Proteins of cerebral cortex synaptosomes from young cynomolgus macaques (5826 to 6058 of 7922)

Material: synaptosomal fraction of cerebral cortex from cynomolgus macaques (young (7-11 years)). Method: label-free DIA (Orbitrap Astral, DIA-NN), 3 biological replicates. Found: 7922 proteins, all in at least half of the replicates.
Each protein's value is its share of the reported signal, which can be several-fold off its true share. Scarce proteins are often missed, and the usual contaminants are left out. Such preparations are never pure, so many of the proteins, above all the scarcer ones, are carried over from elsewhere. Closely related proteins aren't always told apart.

gene	description	abundance (ppm)	detected in
ARRB2	Beta-arrestin-2	5.6	3/3
GABRQ	Gamma-aminobutyric acid type A receptor subunit theta	5.6	3/3
KIAA2013	KIAA2013	5.6	3/3
GALNT18	Polypeptide N-acetylgalactosaminyltransferase	5.6	3/3
FBXO45	F-box/SPRY domain-containing protein 1	5.6	3/3
BBS5	BBSome complex member BBS5	5.6	3/3
A0A2K5W7I4	Biorientation of chromosomes in cell division protein 1	5.6	3/3
APH1B	Gamma-secretase subunit APH-1	5.6	3/3
ITGA9	Integrin subunit alpha 9	5.6	3/3
LPIN2	phosphatidate phosphatase	5.6	3/3
WDR24	GATOR2 complex protein WDR24	5.6	3/3
ATP7A	P-type Cu(+) transporter	5.6	3/3
GPN1	GPN-loop GTPase	5.6	3/3
UNC80	Unc-80 homolog, NALCN channel complex subunit	5.6	3/3
VAMP5	Vesicle associated membrane protein 5	5.6	3/3
PLEKHA3	Pleckstrin homology domain containing A3	5.6	3/3
RBM12B	RNA binding motif protein 12B	5.6	3/3
A0A2K5WB41	GDP-fucose protein O-fucosyltransferase 2	5.6	3/3
TRIP10	Thyroid hormone receptor interactor 10	5.6	3/3
STRBP	Spermatid perinuclear RNA-binding protein	5.6	3/3
MFGE8	Macaca fascicularis brain cDNA clone: QflA-19033, similar to human milk fat globule-EGF factor 8 protein (MFGE8), mRNA, RefSeq: NM_005928.1	5.6	3/3
SLC38A10	Solute carrier family 38 member 10	5.6	3/3
ANKS1A	Ankyrin repeat and sterile alpha motif domain containing 1A	5.6	3/3
VPS37D	VPS37D subunit of ESCRT-I	5.5	3/3
ZNRF1	E3 ubiquitin-protein ligase ZNRF1	5.5	3/3
BTF3	Transcription factor BTF3	5.5	3/3
POLB	DNA polymerase	5.5	3/3
SGSM2	Small G protein signaling modulator 2	5.5	3/3
YIF1A	Protein YIF1	5.5	3/3
L3HYPDH	trans-L-3-hydroxyproline dehydratase	5.5	3/3
USP33	Ubiquitin carboxyl-terminal hydrolase	5.5	3/3
SLC41A3	Solute carrier family 41 member	5.5	3/3
A0A7N9CEN9	Procollagen galactosyltransferase 1	5.5	3/3
SMG8	Nonsense-mediated mRNA decay factor SMG8	5.5	3/3
CEP112	Centrosomal protein 112	5.5	2/3
CAV1	Caveolin-1	5.5	3/3
IGHMBP2	Immunoglobulin mu DNA binding protein 2	5.5	3/3
DHCR7	7-dehydrocholesterol reductase	5.5	3/3
ANAPC7	Anaphase promoting complex subunit 7	5.5	3/3
LPXN	Leupaxin	5.5	3/3
SMARCE1	HMG box domain-containing protein	5.5	3/3
MRPL30	Large ribosomal subunit protein uL30m	5.5	3/3
POMGNT1	Protein O-linked-mannose beta-1,2-N-acetylglucosaminyltransferase	5.5	3/3
KLHL3	Kelch-like protein 3	5.5	3/3
ARAP1	ArfGAP with RhoGAP domain, ankyrin repeat and PH domain 1	5.5	3/3
RHPN2	Rhophilin-2	5.5	3/3
IGFBP6	Insulin-like growth factor-binding protein 6	5.5	3/3
SLC4A2	Anion exchange protein	5.5	3/3
HCN4	Hyperpolarization activated cyclic nucleotide gated potassium channel 4	5.5	3/3
ABHD5	1-acylglycerol-3-phosphate O-acyltransferase ABHD5	5.5	3/3
NT5C3B	5'-nucleotidase	5.5	3/3
RNF213	Ring finger protein 213	5.5	3/3
SHISA6	Shisa family member 6	5.5	3/3
STX18	Syntaxin-18	5.4	3/3
VWF	von Willebrand factor	5.4	3/3
ARMC9	LisH domain-containing protein ARMC9	5.4	3/3
UPF2	UPF2 regulator of nonsense mediated mRNA decay	5.4	3/3
CCDC186	Coiled-coil domain containing 186	5.4	3/3
GPALPP1	GPALPP motifs-containing protein 1	5.4	3/3
RBBP6	RB binding protein 6, ubiquitin ligase	5.4	3/3
TPCN1	Two pore segment channel 1	5.4	3/3
PUM2	Pumilio RNA binding family member 2	5.4	3/3
C1orf52	Chromosome 1 open reading frame 52	5.4	3/3
GRK6	G protein-coupled receptor kinase	5.4	3/3
A0A2K5TKR5	EF-hand calcium-binding domain-containing protein 14	5.4	3/3
A1BG	Alpha-1-B glycoprotein	5.4	3/3
GPBP1	Vasculin	5.4	3/3
P2RX4	P2X purinoceptor	5.4	3/3
RNF150	Ring finger protein 150	5.4	3/3
ANKRD34C	Ankyrin repeat domain 34C	5.4	3/3
NEURL1	Neuralized E3 ubiquitin protein ligase 1	5.4	3/3
CMTR1	Cap-specific mRNA (nucleoside-2'-O-)-methyltransferase 1	5.4	3/3
Q4R4H0	Brain cDNA, clone: QnpA-17293, similar to human calsenilin, presenilin binding protein, EF handtranscription factor (CSEN)	5.4	3/3
DGAT1	O-acyltransferase	5.4	3/3
CNOT11	CCR4-NOT transcription complex subunit 11	5.4	3/3
H2BC12	Histone H2B type 1-K	5.4	2/3
LMF2	Lipase maturation factor	5.4	3/3
GEMIN4	Gem nuclear organelle associated protein 4	5.4	3/3
PANK2	Pantothenate kinase 2	5.4	3/3
SLIT3	Slit guidance ligand 3	5.4	3/3
C1orf50	Chromosome 1 open reading frame 50	5.4	3/3
RGP1	RGP1 homolog, RAB6A GEF complex partner 1	5.4	3/3
SUGP1	SURP and G-patch domain containing 1	5.4	3/3
ATXN1	Ataxin 1	5.4	3/3
RNF13	RING-type E3 ubiquitin transferase	5.4	3/3
TRIM21	RING-type E3 ubiquitin transferase	5.4	3/3
TAF5	TATA-box binding protein associated factor 5	5.4	3/3
A0A7N9IA20	SAM domain-containing protein	5.4	3/3
FER	Tyrosine-protein kinase	5.4	3/3
A0A2K5TKM2	B9 domain-containing protein 1	5.4	3/3
GGT5	Glutathione hydrolase	5.4	3/3
PUS1	Pseudouridine synthase 1	5.3	3/3
EML5	EMAP like 5	5.3	3/3
PNMA2	Paraneoplastic antigen Ma2 homolog	5.3	3/3
VEZT	Vezatin	5.3	3/3
YBX3	Y-box binding protein 3	5.3	3/3
LIX1L	Limb and CNS expressed 1 like	5.3	3/3
POLR1B	DNA-directed RNA polymerase subunit beta	5.3	3/3
KEAP1	Kelch-like ECH-associated protein 1	5.3	3/3
PTRH1	peptidyl-tRNA hydrolase	5.3	3/3
ANKRD27	Ankyrin repeat domain 27	5.3	3/3
MAGEE1	Melanoma-associated antigen E1	5.3	3/3
IRAK1	non-specific serine/threonine protein kinase	5.3	3/3
SLC36A1	Solute carrier family 36 member 1	5.3	3/3
FAM13C	Family with sequence similarity 13 member C	5.3	3/3
TRIM13	TRIM5alpha	5.3	3/3
ABCB10	ATP binding cassette subfamily B member 10	5.3	3/3
FBXL8	F-box and leucine rich repeat protein 8	5.3	3/3
GFRA1	GDNF family receptor alpha-1	5.3	3/3
ADPRH	ADP-ribosylarginine hydrolase	5.3	3/3
PNPLA2	Patatin like phospholipase domain containing 2	5.3	3/3
DENND4C	DENN domain containing 4C	5.3	3/3
USP46	Ubiquitin carboxyl-terminal hydrolase 46	5.3	3/3
ETFRF1	Electron transfer flavoprotein regulatory factor 1	5.3	3/3
FYCO1	FYVE and coiled-coil domain autophagy adaptor 1	5.3	3/3
A0A7N9IAH5	Dynein assembly factor 5, axonemal	5.3	2/3
DCAF11	DDB1- and CUL4-associated factor 11	5.3	3/3
TESK1	dual-specificity kinase	5.3	3/3
CHIC1	Cysteine rich hydrophobic domain 1	5.3	3/3
SMPDL3A	Sphingomyelin phosphodiesterase acid like 3A	5.3	3/3
KIF13B	Kinesin family member 13B	5.3	3/3
ARHGAP25	Rho GTPase activating protein 25	5.3	3/3
METTL9	Methyltransferase like 9	5.3	3/3
MRPL48	Mitochondrial ribosomal protein L48	5.2	3/3
A0A2K5TPK9	SOCS box domain-containing protein	5.2	3/3
A0A2K5VRJ6	SH2 domain-containing protein	5.2	3/3
LRRC4C	Leucine rich repeat containing 4C	5.2	3/3
DYNC2I2	Dynein 2 intermediate chain 2	5.2	3/3
A0A2K5V997	Serpin B6	5.2	3/3
DUSP26	Dual specificity protein phosphatase	5.2	3/3
ECD	Ecdysoneless cell cycle regulator	5.2	3/3
NICN1	Nicolin 1, tubulin polyglutamylase complex subunit	5.2	3/3
A0A2K5V7Y4	ubiquitinyl hydrolase 1	5.2	3/3
EIF1AD	Probable RNA-binding protein EIF1AD	5.2	3/3
KCTD10	Potassium channel tetramerization domain containing 10	5.2	3/3
NCBP1	Nuclear cap binding protein subunit 1	5.2	3/3
ACVR2A	Serine/threonine-protein kinase receptor	5.2	3/3
SMC3	Structural maintenance of chromosomes protein	5.2	3/3
BTN3A2	Butyrophilin subfamily 3 member A2	5.2	3/3
TDRP	Testis development related protein	5.2	3/3
WAS	WASP actin nucleation promoting factor	5.2	3/3
SLC7A6OS	Probable RNA polymerase II nuclear localization protein SLC7A6OS	5.2	3/3
EML3	EMAP like 3	5.2	3/3
GABRA5	Gamma-aminobutyric acid type A receptor subunit alpha5	5.2	3/3
AMIGO2	Adhesion molecule with Ig like domain 2	5.2	3/3
COX1	Cytochrome c oxidase subunit 1	5.2	3/3
NUDT10	diphosphoinositol-polyphosphate diphosphatase	5.1	3/3
NIPBL	Nipped-B protein	5.1	3/3
EFCAB7	EF-hand calcium binding domain 7	5.1	3/3
CD53	Tetraspanin	5.1	3/3
SZT2	SZT2 subunit of KICSTOR complex	5.1	3/3
SRSF11	Serine and arginine rich splicing factor 11	5.1	3/3
MGME1	Mitochondrial genome maintenance exonuclease 1	5.1	3/3
HLA-DRB5	Major histocompatibility complex, class II, DR beta 5	5.1	3/3
A0A7N9CIR9	Uncharacterized protein	5.1	3/3
DENND5B	DENN domain containing 5B	5.1	3/3
PDE8A	Phosphodiesterase	5.1	3/3
SLC22A6	Solute carrier family 22 member 6	5.1	3/3
FBXO42	F-box protein 42	5.1	3/3
VSTM2B	V-set and transmembrane domain containing 2B	5.1	3/3
XRN2	5'-3' exoribonuclease	5.1	3/3
NEK1	non-specific serine/threonine protein kinase	5.1	3/3
SLC30A5	Zinc transporter	5.1	3/3
MYO9A	Myosin IXA	5.1	3/3
TRAF5	TNF receptor-associated factor	5.1	3/3
LRRC49	Leucine rich repeat containing 49	5.1	3/3
CD180	CD180 molecule	5.1	3/3
SUMF1	Sulfatase modifying factor 1	5.1	3/3
NT5C1B	5'-nucleotidase, cytosolic IB	5.1	3/3
BPTF	Bromodomain PHD finger transcription factor	5.1	3/3
LIFR	LIF receptor subunit alpha	5.1	3/3
IPO4	Importin 4	5.1	3/3
CAMK1G	Calcium/calmodulin dependent protein kinase IG	5.1	3/3
COG3	Conserved oligomeric Golgi complex subunit 3	5.1	3/3
DPP8	dipeptidyl-peptidase IV	5	3/3
PCNA	Proliferating cell nuclear antigen	5	3/3
SIL1	Nucleotide exchange factor SIL1	5	3/3
RSPRY1	RING finger and SPRY domain-containing protein 1	5	3/3
TAF9B	TATA-box binding protein associated factor 9	5	3/3
NKRF	STING ER exit protein	5	3/3
POLG2	DNA polymerase gamma 2, accessory subunit	5	3/3
TSSC4	U5 small nuclear ribonucleoprotein TSSC4	5	3/3
FADS2	Acyl-CoA 6-desaturase	5	3/3
A0A2K5TNV5	mitogen-activated protein kinase	5	3/3
A0A2K5UUT8	CWF19-like protein 1	5	3/3
PLAUR	Urokinase plasminogen activator surface receptor	5	3/3
A0A7N9CDY1	Uncharacterized protein	5	3/3
CCDC115	Coiled-coil domain containing 115	5	3/3
KCTD17	Potassium channel tetramerization domain containing 17	5	3/3
STK16	non-specific serine/threonine protein kinase	5	3/3
METTL17	Methyltransferase like 17	5	3/3
EMB	Embigin	5	3/3
SDHAF2	Succinate dehydrogenase complex assembly factor 2	5	3/3
WDTC1	WD and tetratricopeptide repeats 1	5	3/3
FLCN	Folliculin	5	3/3
TNFAIP1	BTB/POZ domain-containing adapter for CUL3-mediated RhoA degradation protein 2	5	3/3
USP53	Ubiquitin specific peptidase 53	5	3/3
NUDT12	NAD-capped RNA hydrolase NUDT12	5	3/3
CASP1	Caspase 1	5	3/3
TIA1	TIA1 cytotoxic granule associated RNA binding protein	5	3/3
A0A2K5UQT8	Fibroblast growth factor	5	3/3
MTSS1	MTSS I-BAR domain containing 1	5	3/3
CLGN	Calmegin	5	3/3
MAGED1	MAGE family member D1	5	3/3
PSRC1	Proline and serine rich coiled-coil 1	5	3/3
PHC2	Polyhomeotic homolog 2	5	2/3
AMOTL1	Angiomotin like 1	5	3/3
PINK1	non-specific serine/threonine protein kinase	5	3/3
SMARCB1	SWI/SNF-related matrix-associated actin-dependent regulator of chromatin subfamily B member 1	5	2/3
ACVR1	Serine/threonine-protein kinase receptor	5	3/3
YOD1	Ubiquitin thioesterase OTU	4.9	3/3
RBM5	RNA binding motif protein 5	4.9	3/3
NUP160	Nucleoporin 160	4.9	3/3
RNF167	RING-type E3 ubiquitin transferase	4.9	3/3
VASH1	Vasohibin 1	4.9	3/3
ADNP	Activity dependent neuroprotector homeobox	4.9	3/3
PEX2	Peroxisome biogenesis factor 2	4.9	2/3
DOCK2	Dedicator of cytokinesis 2	4.9	3/3
EIF2B2	Translation initiation factor eIF2B subunit beta	4.9	3/3
TMEM68	Transmembrane protein 68	4.9	3/3
A0A2K5UR49	Ras GTPase-activating protein 2	4.9	3/3
MRPS24	Mitochondrial ribosomal protein S24	4.9	3/3
RPRD2	Regulation of nuclear pre-mRNA domain containing 2	4.9	3/3
POLR2I	DNA-directed RNA polymerase subunit	4.9	3/3
CRIM1	Cysteine rich transmembrane BMP regulator 1	4.9	3/3
NUDT19	Acyl-coenzyme A diphosphatase NUDT19	4.9	3/3
ODF2	Outer dense fiber protein 2	4.9	3/3
TOP3B	DNA topoisomerase	4.9	3/3
SLC2A12	Solute carrier family 2, facilitated glucose transporter member 12	4.9	3/3
SDC4	Syndecan	4.9	3/3
RCC1L	RCC1 like	4.9	3/3
COL26A1	Collagen type XXVI alpha 1 chain	4.9	3/3
FAM8A1	Family with sequence similarity 8 member A1	4.9	3/3